## Brix1 (Ribosome biogenesis protein BRX1 homolog), Mus musculus [Q9DCA5]

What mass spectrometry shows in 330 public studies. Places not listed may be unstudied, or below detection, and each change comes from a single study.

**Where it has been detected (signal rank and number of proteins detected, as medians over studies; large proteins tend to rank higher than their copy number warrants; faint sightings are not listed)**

pluripotent stem cells; no. 650 of 7000 (1 study)
J774A.1 cells; no. 670 of 5900 (1 study)
IMG microglial cells; no. 810 of 7700 (2 studies, 710 to 910)
gastruloids; no. 660 of 5000 (1 study)
MH22a cells; no. 780 of 6300 (1 study)
BMA3.1A7 cells; no. 750 of 5500 (1 study)
LLC cells; no. 750 of 5500 (1 study)
retinal progenitor cells; no. 720 of 4700 (1 study)
blood myeloid cells; no. 820 of 6000 (1 study)
small cell lung cancer cells; no. 880 of 5700 (1 study)
LM3 cells; no. 880 of 5800 (1 study)
embryonic stem cells; no. 840 of 4900 (26 studies, middle half 660 to 1200)
MEF cells; no. 860 of 5100 (1 study)
lymph node T cells; no. 1000 of 7000 (1 study)
activated B cells; no. 1100 of 7800 (2 studies, 1000 to 1200)
Ba/F3 cells; no. 900 of 4900 (3 studies, 600 to 1000)
CD8+ T cells; no. 1000 of 6500 (14 studies, middle half 780 to 1400)
somites; no. 1300 of 7500 (1 study)
anterior presomitic mesoderm; no. 1300 of 7500 (1 study)
cytotoxic T cells; no. 1200 of 6600 (5 studies, 1200 to 1600)
immortalized bone marrow-derived macrophages; no. 1000 of 4400 (5 studies, 710 to 1600)
posterior presomitic mesoderm; no. 1300 of 7400 (1 study)
Hepa 1-6 cells; no. 1200 of 6100 (2 studies, 890 to 1600)
blood progenitor cells; no. 1500 of 8300 (1 study)
mIMCD-3 cells; no. 1200 of 5100 (2 studies, 840 to 1500)
neural progenitor cells; no. 1100 of 4600 (2 studies, 710 to 1500)
lineage-negative bone marrow cells; no. 1100 of 4000 (1 study)
B16 cells; no. 1300 of 5600 (1 study)
blastocyst; no. 1100 of 4200 (3 studies, 1100 to 1200)
Pfa1 cells; no. 1100 of 4100 (1 study)
hematopoietic progenitor cells; no. 1400 of 6600 (1 study)
T cells; no. 1400 of 6100 (3 studies, 960 to 1400)
spleen B cells; no. 1400 of 5900 (2 studies)
B16-F10 cells; no. 1500 of 7400 (1 study)
MutuDC cells; no. 1400 of 6400 (1 study)
kidney medullary cells; no. 1200 of 4200 (1 study)
BV-2 cells; no. 1400 of 6100 (4 studies, 990 to 1600)
head; no. 1400 of 5800 (1 study)
preCFU-E bone marrow progenitors; no. 1200 of 4400 (1 study)
T-cell blasts; no. 1200 of 4100 (1 study)
immortalized macrophages; no. 1300 of 4900 (1 study)
NIH-3T3 cells; no. 1400 of 5300 (6 studies, 1100 to 2300)
muscle satellite cells; no. 990 of 2700 (1 study)
bEnd.3 cells; no. 1400 of 5600 (1 study)
spermatocytes; no. 1600 of 7000 (1 study)
neural stem cells; no. 1300 of 4000 (3 studies, 620 to 3700)
Y1 cells; no. 1200 of 3400 (1 study)
intestinal organoids; no. 1500 of 5300 (2 studies, 1400 to 1600)
N9 microglia; no. 1600 of 6300 (1 study)
Pfa1 embryonic fibroblasts; no. 900 of 1900 (1 study)
NSC-34 cells; no. 1700 of 6300 (1 study)
lung adenocarcinoma cells; no. 1600 of 5500 (1 study)
CLU177 cells; no. 1400 of 4100 (1 study)
embryonic fibroblasts; no. 1500 of 5000 (23 studies, middle half 1200 to 1900)
Neuro-2a cells; no. 1600 of 5200 (4 studies, 1200 to 2500)
fibroblasts; no. 1800 of 6400 (2 studies, 760 to 2800)
RAW264.7 cells; no. 1600 of 5100 (4 studies, 1100 to 2200)
lung tumor-derived cells; no. 1000 of 2000 (1 study)
Th2 cells; no. 1900 of 7200 (2 studies, 860 to 2900)
AML cells; no. 1700 of 5600 (1 study)
spermatogonia; no. 1700 of 5900 (2 studies, 1600 to 1900)
CT26 cells; no. 1000 of 2100 (1 study)
activated CD4+ T cells; no. 1600 of 4800 (1 study)
CD4+ T cells; no. 1900 of 7100 (7 studies, 490 to 3200)
primary myoblasts; no. 1700 of 5000 (2 studies, 750 to 2600)
Hoxb8 progenitor cells; no. 1600 of 4800 (1 study)
iKras PDAC cells; no. 1700 of 5100 (1 study)
femur; no. 1900 of 6200 (1 study)
CGR8 cells; no. 1900 of 6000 (1 study)
spinal cord neural stem cells; no. 1800 of 5400 (1 study)
C2C12 cells; no. 1900 of 6100 (2 studies, 1400 to 2400)
pancreatic epithelial cells; no. 1800 of 5400 (1 study)
MIN6 cells; no. 2300 of 8300 (1 study)
bone marrow; no. 2200 of 7600 (2 studies, 2000 to 2300)
pelvis; no. 2000 of 6100 (1 study)
activated splenocytes; no. 1800 of 5000 (1 study)
E0771 cells; no. 2000 of 6000 (1 study)
bone marrow inflammatory monocytes; no. 2100 of 6700 (1 study)
naive CD8+ T cells; no. 1800 of 4700 (2 studies, 930 to 2600)
lymph node fibroblastic reticular cells; no. 1400 of 2800 (1 study)
embryonic cerebral cortex; no. 1900 of 5300 (1 study)
pericytes; no. 1800 of 5000 (1 study)
forearm bone; no. 2100 of 6400 (1 study)
thymus; no. 2300 of 7900 (2 studies, 2100 to 2600)
B cells; no. 2200 of 6800 (2 studies, 1400 to 2900)
microglia; no. 2300 of 7000 (3 studies, 310 to 2400)
spleen T cells; no. 1600 of 3300 (1 study)
natural killer cells; no. 1800 of 4600 (2 studies, 1600 to 2100)
embryo head; no. 2400 of 7400 (1 study)
marginal zone B cells; no. 1900 of 4900 (1 study)
splenic marginal zone B cells; no. 1900 of 4900 (1 study)
colon epithelium (Mus musculus with Citrobacter rodentium); no. 2200 of 6300 (1 study)
glomerulus; no. 2200 of 6300 (3 studies, 2200 to 3600)
spinal cord macrophages; no. 2600 of 8400 (1 study)
Th17 cells; no. 1900 of 4600 (2 studies, 1300 to 2500)
cerebral microvessels; no. 1400 of 2300 (1 study)
preMegE bone marrow progenitors; no. 1900 of 4200 (1 study)
naive CD4+ T cells; no. 1700 of 3500 (2 studies, 1400 to 2100)
AML12 cells; no. 1900 of 4100 (3 studies, 1200 to 2500)
embryo; no. 2300 of 5700 (1 study)
fetal liver HSPCs; no. 1900 of 3800 (1 study)
bone marrow pro/pre-B cells; no. 2000 of 4200 (1 study)
pancreatic cancer cells; no. 2600 of 7100 (1 study)
mammary tumor cells; no. 1600 of 2800 (2 studies, 1300 to 1900)
muscle stem cells; no. 2300 of 5900 (2 studies, 1400 to 3300)
hepatoma cells; no. 2900 of 8600 (1 study)
GT1-7 cells; no. 2000 of 4200 (1 study)
intestinal epithelial cells; no. 2700 of 7300 (1 study)
kidney glomerulus; no. 3000 of 8800 (1 study)
spleen; no. 2800 of 7800 (8 studies, middle half 2400 to 2900)
hepatocytes; no. 2800 of 7600 (3 studies, 1100 to 3200)
calvarial osteoblasts; no. 2300 of 4800 (1 study)
pre-B cells; no. 1800 of 3100 (1 study)
osteoclasts; no. 1900 of 3400 (1 study)
calvaria; no. 2200 of 4600 (1 study)
lung neutrophils; no. 2100 of 3800 (1 study)
cultured microglia; no. 2800 of 7000 (1 study)
reprogrammed hepatocytes; no. 2100 of 3800 (1 study)
retina; no. 2700 of 6100 (3 studies, 1400 to 4600)
bone marrow monocytes; no. 2200 of 4100 (1 study)
colon; no. 2900 of 6800 (4 studies, 1900 to 3800)
γδT17 cells; no. 2700 of 6100 (1 study)
colon epithelial cells; no. 2900 of 6800 (3 studies, 1100 to 3900)
bone marrow-derived macrophages; no. 2800 of 6300 (5 studies, 2100 to 3200)
3T3-L1 adipocytes; no. 2000 of 3000 (1 study)
colon (Mus musculus with Citrobacter rodentium); no. 2500 of 4700 (1 study)
macrophages; no. 2800 of 5500 (2 studies, 2500 to 3100)
spinal cord stem cell cultures; no. 2600 of 4900 (1 study)
tenocytes; no. 3000 of 6200 (1 study)
lung tumor; no. 2700 of 5000 (2 studies, 2100 to 3300)
glomeruli; no. 3800 of 9700 (1 study)
cancer-associated fibroblasts; no. 2900 of 5500 (1 study)
granulosa cells; no. 2200 of 3200 (1 study)
cerebellum; no. 3100 of 6300 (2 studies, 1800 to 4400)
mast cells; no. 3200 of 6600 (1 study)
bone marrow neutrophils; no. 2600 of 4200 (1 study)
MII oocytes; no. 2900 of 5200 (2 studies, 2700 to 3100)
late 2-cell embryo; no. 2900 of 5200 (2 studies, 2400 to 3400)
forebrain; no. 3600 of 7600 (1 study)
preosteoclasts; no. 3100 of 5600 (1 study)
peritoneal macrophages; no. 3400 of 6800 (1 study)
cardiac outflow tract; no. 3300 of 6200 (1 study)
large intestine; no. 3600 of 7300 (1 study)
gastric epithelial cells; no. 2800 of 4400 (1 study)
ileum; no. 3300 of 6100 (1 study)
neocortex; no. 3000 of 5100 (1 study)
cortical astrocytes; no. 3500 of 6500 (1 study)
ML-1 cells; no. 3600 of 7000 (1 study)
Paneth cells; no. 2900 of 4600 (1 study)
Paneth cells (Mus musculus with Salmonella enterica); no. 3000 of 4600 (1 study)
ovary; no. 3700 of 6900 (2 studies, 3200 to 4100)
glomerular endothelial cells; no. 2800 of 4000 (1 study)
thoracic aorta; no. 4000 of 7900 (1 study)
distal colon; no. 3500 of 6000 (1 study)
lung; no. 3900 of 7400 (6 studies, 2000 to 4500)
small intestine; no. 3800 of 6900 (1 study)
stomach; no. 4000 of 7700 (3 studies, 2900 to 5000)
pancreatic cancer organoids; no. 3400 of 5100 (1 study)
proximal colon; no. 3700 of 5900 (1 study)
splenic red pulp macrophages; no. 3800 of 6400 (1 study)
peritoneal exudate cells; no. 3300 of 4700 (1 study)
cortical neurons; no. 3700 of 6000 (3 studies, 2100 to 4000)
pancreas; no. 4200 of 7400 (2 studies)
liver; no. 4100 of 7000 (19 studies, middle half 3700 to 4700)
striatum; no. 4700 of 8800 (1 study)
testis; no. 4700 of 8900 (2 studies, 2600 to 6800)
heart; no. 4000 of 6500 (3 studies, 2500 to 4900)
paw skin; no. 4200 of 6900 (2 studies, 3900 to 4500)
kidney; no. 4500 of 7800 (4 studies, 2600 to 6900)
mini-oocytes; no. 4000 of 6000 (1 study)
brown adipose tissue; no. 4600 of 7900 (1 study)
intestine; no. 4700 of 8000 (1 study)
lung fibroblasts; no. 4500 of 7100 (1 study)
pancreatic islets; no. 4600 of 7200 (2 studies, 3900 to 5400)
gonadal adipose tissue; no. 4400 of 6400 (1 study)
subcutaneous adipose tissue; no. 5200 of 8700 (1 study)
cerebral cortex; no. 4600 of 7000 (1 study)
brain; no. 4800 of 7500 (6 studies, 2700 to 6400)
brain endothelial cells; no. 4900 of 7200 (1 study)
visceral adipose tissue; no. 5400 of 8700 (1 study)
primary neurons; no. 5500 of 9200 (1 study)
hippocampal neurons; no. 5400 of 8000 (1 study)
gonadal white adipocytes; no. 5300 of 7600 (1 study)
thalamus; no. 6100 of 8800 (1 study)

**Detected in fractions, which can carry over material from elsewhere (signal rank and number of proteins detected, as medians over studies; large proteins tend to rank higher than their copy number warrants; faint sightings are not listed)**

pluripotent stem cells, chromatin; no. 170 of 5600 (1 study)
embryonic stem cells, acid-extracted histones; no. 87 of 1200 (1 study)
embryonic stem cells, chromatin; no. 300 of 3400 (6 studies, 240 to 410)
embryonic stem cells, mitotic chromosomes; no. 360 of 3100 (1 study)
embryonic stem cells, nucleus; no. 570 of 5400 (2 studies, 150 to 990)
hepatic stellate cells, membranes; no. 500 of 3900 (1 study)
epiblast stem cells, chromatin; no. 570 of 4000 (1 study)
mesothelial cells, membranes; no. 850 of 6000 (1 study)
early differentiated embryonic stem cells, chromatin; no. 910 of 4200 (1 study)
embryonic stem cells, nuclear extract; no. 880 of 3800 (1 study)
C2C12 cells, nucleus; no. 1100 of 5800 (1 study)
small intestinal epithelial cells, membranes; no. 1300 of 6400 (1 study)
bone marrow, membranes; no. 2400 of 8500 (1 study)

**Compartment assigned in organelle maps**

nucleus, non-chromatin; E14TG2a cells
nucleus; liver

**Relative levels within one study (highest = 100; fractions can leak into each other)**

blastocyst 100, morula 73, 8-cell embryo 61, 4-cell embryo 27, down to late 1-cell embryo 8
BV-2 cells 100, microglia 41, cultured microglia 28
cerebellum 100, hippocampus 57, cerebral cortex 34
spleen 100, bone marrow 97, stomach 80, lung 77, down to brain 47
fractions of neural stem cells: nucleus 100, whole 62, cytosol 48
fractions of 4T1 cells: small extracellular vesicles 100, 2800 g pellet 61, large extracellular vesicles 60, blebbisomes 29

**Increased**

8-cell embryo vs 4-cell embryo — mouse oocytes and preimplantation embryos — 2.3× (n=3)
activated vs naive — primary B cells from mouse lymph nodes — 1.8× (n=3)
LPS and IL-4 (24 h) vs naive — CD19+ B cells sorted from lymph nodes of adult C57BL/6 mice — 1.6× (n=3)
TLR9 ligand added vs none, in wild-type B cells stimulated with anti-IgM and anti-CD40 — splenic CD23+ B cells from mice, purified and stimulated in vitro — 1.3× (n=4)
TLR9 ligand added vs none, in Rock1 knockout B cells stimulated with anti-IgM and anti-CD40 — splenic CD23+ B cells from mice, purified and stimulated in vitro — 1.4× (n=4)
anti-IgM + anti-CD40 (40 h) vs naive — B cells purified from lymph nodes of adult C57BL/6 mice — 1.5× (n=3)
blastocyst vs full-grown oocyte — blastocysts from C57BL/6J female x PWK/PhJ male mice, cultured in vitro from 8-cell embryos vs full-grown oocytes of C57BL/6J female mice — quantified only in Blastocyst (n=2)
leukemia with heterozygous mutant IL7R vs control pro/pre-B cells — sorted CD45-intermediate B220-intermediate IgM-negative pro- and pre-B cell precursors from bone marrow of mice — 1.8× (n=3)
leukemia with homozygous mutant IL7R vs control pro/pre-B cells — sorted CD45-intermediate B220-intermediate IgM-negative pro- and pre-B cell precursors from bone marrow of mice — 1.8× (n=3)
CD3/CD28 activation for 24 h vs non-stimulated, empty vector — primary CD4+ T cells from mice transduced with an empty vector — 1.9× (n=4)
CD3/CD28 activation for 48 h vs non-stimulated, empty vector — primary CD4+ T cells from mice transduced with an empty vector — 2.4× (n=4)
CD3/CD28 stimulation for 48 h vs not stimulated, Foxk1 knockout — CD8+ T cells from wild-type mice — 1.6× (n=4)
wild-type C. rodentium-attached cells (6 dpi) vs uninfected — EpCAM+ colonic epithelial cells sorted from distal colon of C57BL/6 mice — 1.5× (n=3)
CRM12 C. rodentium-attached cells (6 dpi) vs uninfected — EpCAM+ colonic epithelial cells sorted from distal colon of C57BL/6 mice — 1.7× (n=3)
Beng50 vs untreated, wild-type cells — cultured mouse cells with wild-type ZNG1 — 1.6× (n=4)
CYLD-deficient vs wild-type, day 3 of reprogramming — mouse embryonic fibroblasts and early iPSC colonies during reprogramming with Yamanaka factors — 1.6× (n=3)
CYLD-deficient vs wild-type, day 4 of reprogramming — mouse embryonic fibroblasts and early iPSC colonies during reprogramming with Yamanaka factors — 1.7× (n=3)
day 3 vs day 0 of reprogramming, CYLD-deficient — mouse embryonic fibroblasts and early iPSC colonies during reprogramming with Yamanaka factors — 1.9× (n=3)
48 h of epiblast-like cell induction vs untreated — mouse embryonic stem cells (E14TG2a) differentiated towards epiblast-like cells — 1.5× (n=4)
72 h of epiblast-like cell induction vs untreated — mouse embryonic stem cells (E14TG2a) differentiated towards epiblast-like cells — 1.5× (n=4)
RDEB vs wild type, 3-4 weeks old — forepaws of mice — quantified only in RDEB 4 wk (n=3)
wild-type Citrobacter rodentium infection vs uninfected — intestinal epithelial cells isolated from the colon of mice — 1.9× (n=2)
liver-specific Lonp1 knockout vs wild type — liver of mice — 3.5× (n=3)
low arginine vs normal arginine medium, both with DMSO — mouse MBEC4 brain microvascular endothelial cells — 1.6× (n=3)
APP NL-G-F knock-in vs wild type, 12 months old — CD11b-positive microglia isolated from cerebrum of mice — 1.7× (n=3)
24 h activation with anti-CD3/CD28 vs resting, young mice — naive CD4+ T cells purified from spleens of mice — 2.3× (n=3)
cerulein-induced acute pancreatitis vs sham — pancreas of mice — 1.6× (n=6)

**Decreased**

Myc knockout vs control — splenic follicular B cells from mice, sorted and activated in culture with anti-IgM and IL-4 for 24 h — 1.5× (n=3)
quizartinib (24 h) vs untreated — mouse Ba/F3 cells expressing FLT3-ITD with the insertion in the juxtamembrane domain — 1.5× (n=4)
quizartinib (24 h) vs untreated — mouse Ba/F3 cells expressing FLT3-ITD with the insertion in the tyrosine kinase domain — 1.7× (n=4)
4 weeks vs 1 week of age — brain of C57BL/6J mice — 2.1× (n=9)
C. rodentium-attached vs non-attached cells, wild-type infection at 6 dpi — EpCAM+ colonic epithelial cells sorted from distal colon of C57BL/6 mice — 2× (n=3)
C. rodentium-attached vs non-attached cells, CRM12 infection at 6 dpi — EpCAM+ colonic epithelial cells sorted from distal colon of C57BL/6 mice — 1.4× (n=3)
oxaliplatin (50 uM, 48 h) vs vehicle — cultured dorsal root ganglion explants of adult wild-type mice — 1.7× (n=4)
2i + LIF medium vs serum + LIF medium — chromatin purified by SPACE from 46C mouse embryonic stem cells — 1.6× (n=2)
day 4 neutrophils vs day 0 progenitors, control cells — neutrophils differentiated from mouse Hoxb8 cells for 4 days vs mouse Hoxb8 cell-derived progenitors, before differentiation — 2.6× (n=3)
differentiated enterocyte-like state (Wnt inhibition with IWP-2) vs crypt-like state (Wnt stimulation with CHIR99021) — mini-gut organoids grown from mouse Lgr5+ intestinal stem cells in Matrigel — 2.6× (n=3)
differentiated (Wnt inhibition, IWP-2) vs crypt-like (Wnt stimulation, CHIR99021) — mini-gut organoids grown in Matrigel from mouse Lgr5+ intestinal stem cells — 2.5× (n=3)
4 weeks vs 1 week of age — kidney of C57BL/6J mice — 1.5× (n=10)
fast food-mimicking diet vs low-fat diet, both at 22 °C for 24 weeks — liver of adult male mice — 1.7× (n=6)
450 mOsm/l medium vs 350 mOsm/l control, both at 37 °C — quiescent primary lung fibroblasts from mice, grown to confluence in culture — 1.6× (n=2)
poly(I:C) (10 µg/ml, 24 h) vs untrained — macrophages differentiated in culture from mouse Hoxb8 progenitors with M-CSF — 1.7× (n=4)
tirapazamine-resistant subline (kept in 5 µM tirapazamine) vs parental line — mouse MH22a hepatoma cells — 1.4× (n=3)
E17 vs E15.5 — polysome fraction from neocortex of CD-1 mice — 1.7× (n=3)
zygotene vs leptotene spermatocytes — sorted male germ cells from mouse testis — 2.4× (n=3)

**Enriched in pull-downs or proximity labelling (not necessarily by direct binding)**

IRSp53-GFP pull-down vs GFP alone, both untreated — anti-GFP pull-downs from mouse CAD cells — quantified only in IRSp53 untreated (n=5)
FUS pull-down vs control pull-down — affinity pull-downs from cultured mouse cells — 4.6× (n=4)
EU-labelled vs no-EU control, 0 h of NANOG degradation — EU-RNA click-chemistry pull-downs from mouse embryonic stem cells — quantified only in EU 0 h (n=3)
EU-labelled vs no-EU control, 2 h of NANOG degradation — EU-RNA click-chemistry pull-downs from mouse embryonic stem cells — quantified only in EU 2 h (n=3)
Flag-SUZ12-L pull-down vs untagged Suz12 knockout — anti-FLAG pull-downs from nuclear extracts of mouse embryonic stem cells — quantified only in SUZ12-L rescue (n=3)
ADNP-3xFLAG-V5 pull-down vs untagged parental control — tag pull-downs from mouse embryonic stem cells — quantified only in ADNP WT (n=3)
FLAG-Trnp1 pull-down vs untagged Trnp1 control — anti-FLAG pull-downs from nuclear extracts of mouse P19 cells expressing Trnp1 — 2.1× (n=3)
EED pull-down from wild-type vs Eed knockout cells — anti-EED pull-downs from mouse trophoblast stem cells — 2.9× (n=3)

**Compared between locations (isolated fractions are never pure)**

brain capillary fraction vs whole brain lysate — Mus musculus — 2.9× higher (n=4)
villi vs crypts, both pair-fed — Mus musculus — 3.2× lower (n=7)
lung vs liver, ZT7 — Mus musculus nuclear extract — 3.6× lower (n=3)
nucleus vs whole cell input — mouse neural stem cells — 1.6× higher (n=4)
nucleus vs cytosol — mouse neural stem cells — 1.9× higher (n=4)
pDC vs cDC1 — Mus musculus — 2.5× lower (n=4)
pDC vs cDC2 — Mus musculus — 1.7× lower (n=4)
preCFU-E vs preMegE, both wild type — Mus musculus — 2.1× higher (n=3)
TIS vs parental cell lysate — Mus musculus T-cell blasts — 2.3× lower (n=3)
TIS vs parental cell lysate — Mus musculus T-cell blasts — 19× lower (n=3)

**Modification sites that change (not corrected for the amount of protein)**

S261 phosphorylation (Q9DCA5): Fgfr2 lacking exon 18 vs full-length Fgfr2 — mouse NMuMG mammary epithelial cells stably expressing the indicated construct — 1.6× higher (n=4)